# Mus musculus Tbc1d32 – Protein broad-minded

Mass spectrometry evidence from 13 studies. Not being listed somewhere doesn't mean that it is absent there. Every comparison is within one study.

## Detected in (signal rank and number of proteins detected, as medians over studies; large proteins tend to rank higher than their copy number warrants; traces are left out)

- iKras PDAC cells | #1700 of 5100 (1 study)
- lineage-negative bone marrow cells | #2800 of 4000 (1 study)
- round spermatids | #4700 of 7000 (1 study)
- brain | #5600 of 9500 (2 studies, 4400 to 6800)
- kidney | #5600 of 9200 (2 studies, 5100 to 6000)
- retina | #5300 of 7700 (1 study)
- embryonic fibroblasts | #5900 of 8800 (1 study)
- lung | #6800 of 9700 (1 study)

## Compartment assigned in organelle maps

- cytoplasm | liver

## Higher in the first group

- mTOR inhibitor (5 days) vs normal E4.5 [single pre-implantation mouse embryos]: 2x (n=4)
- high-fat diet vs normal chow diet [liver of mice]: 1.9x (n=8)

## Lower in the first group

- methyl beta-cyclodextrin (24 h) vs vehicle [membrane fraction of bone marrow cells from INR leukemic mice cultured ex vivo]: 1.8x (n=3)